VIT_12s0028g02340 Ketol-acid reductoisomerase in Vitis vinifera

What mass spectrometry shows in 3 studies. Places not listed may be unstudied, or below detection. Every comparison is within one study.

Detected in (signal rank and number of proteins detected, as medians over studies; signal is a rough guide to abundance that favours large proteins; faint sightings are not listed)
young leaf (Vitis vinifera with Grapevine red blotch virus); rank 95 of 2400 (1 study)
young leaf; rank 110 of 2400 (1 study)
leaf (Vitis vinifera with Grapevine red blotch virus); rank 240 of 3000 (1 study)
leaf; rank 250 of 2900 (1 study)
berry mesocarp; rank 190 of 1400 (1 study)
berry skin (Vitis vinifera with Vitis berlandieri with Vitis riparia); rank 180 of 1000 (1 study)
berry skin; rank 210 of 1000 (1 study)
leaf petiole (Vitis vinifera with Grapevine red blotch virus); rank 430 of 4000 (1 study)
leaf petiole; rank 580 of 3900 (1 study)
berry skin (Vitis vinifera with Vitis labrusca); rank 270 of 820 (1 study)

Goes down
berry mesocarp of Niagara Rosada grapevine | veraison vs pre-veraison | 2.9x (n=3)
berry mesocarp of Niagara Rosada grapevine | post-veraison vs pre-veraison | 4.1x (n=3)